**SHE10 – Outer spore wall assembly protein SHE10, Saccharomyces cerevisiae [P53075]**

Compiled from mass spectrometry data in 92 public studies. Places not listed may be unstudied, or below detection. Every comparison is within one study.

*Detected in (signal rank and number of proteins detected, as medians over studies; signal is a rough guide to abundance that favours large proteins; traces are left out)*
meiotic cells	no. 670 of 2600 (1 study)
cultured cells	no. 870 of 3200 (75 studies, middle half 640 to 1000)
colonies	no. 1100 of 2500 (1 study)

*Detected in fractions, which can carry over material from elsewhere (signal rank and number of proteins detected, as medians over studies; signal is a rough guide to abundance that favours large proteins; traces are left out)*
cultured cells, ER membranes, Rtn1 immunoisolation	no. 17 of 1600 (1 study)
cultured cells, ER membranes, Elo3 immunoisolation	no. 53 of 2100 (1 study)
cultured cells, carbonate-washed membranes	no. 76 of 2900 (1 study)
cultured cells, vacuolar membrane	no. 110 of 2600 (1 study)
cultured cells, crude membranes	no. 290 of 3500 (1 study)
cultured cells, vacuoles	no. 220 of 1600 (4 studies, 140 to 320)
cultured cells, 6,000 g pellet	no. 360 of 4000 (1 study)
cultured cells, insoluble fraction	no. 410 of 3000 (2 studies, 350 to 480)
cultured cells, 3,000 g pellet	no. 530 of 3900 (1 study)
cultured cells, 1,000 g pellet	no. 580 of 3900 (1 study)
cultured cells, nucleus	no. 660 of 3400 (2 studies, 470 to 840)
cultured cells, 12,000 g pellet	no. 700 of 3600 (1 study)
cultured cells, soluble fraction	no. 500 of 1800 (1 study)
cultured cells, mitochondria	no. 650 of 2900 (4 studies, 240 to 740)

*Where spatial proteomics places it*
endoplasmic reticulum (UniProt gives mitochondrion)	yeast cells

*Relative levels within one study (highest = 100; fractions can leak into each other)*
fractions of cultured cells: ER membranes, Rtn1 immunoisolation 100, carbonate-washed membranes 22, crude membranes 9, whole 4
fractions of cultured cells: 6,000 g pellet 100, 3,000 g pellet 79, 1,000 g pellet 62, 12,000 g pellet 36, down to 24,000 g pellet 6

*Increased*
Hsf1 depletion with Msn2/Msn4 deletion vs wild type, at 37 °C for 60 min [Saccharomyces cerevisiae cells]: 9.4x (n=2)
ethanol vs glucose as carbon source, wild type [Saccharomyces cerevisiae cells]: 1.7x (n=4)

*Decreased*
desiccated and rehydrated soluble fraction vs total lysate [clarified lysate of Saccharomyces cerevisiae BY4742 cells from log-phase culture]: 2x (n=3)

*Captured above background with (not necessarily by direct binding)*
ALFA-tagged Lcb1 pull-down vs untagged control pull-down [anti-ALFA pull-downs from Saccharomyces cerevisiae cells]: 2.3x (n=3)
ALFA-tagged Lcb1 lacking transmembrane helix 1 pull-down vs untagged control pull-down [anti-ALFA pull-downs from Saccharomyces cerevisiae cells]: 2.9x (n=3)
intermembrane space APEX vs no APEX, wild type [streptavidin pull-downs of biotinylated proteins from isolated mitochondria of Saccharomyces cerevisiae]: quantified only in WT IMS-APEX (n=4)

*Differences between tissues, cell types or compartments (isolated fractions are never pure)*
Elo3-isolated ER membranes vs whole cell lysate [Saccharomyces cerevisiae cells expressing Elo3 bait grown in SCD complete medium]: 15x higher (n=3)
Rtn1-isolated ER membranes vs whole cell lysate [Saccharomyces cerevisiae cells expressing Rtn1 bait grown in SCD complete medium]: 14x higher (n=3)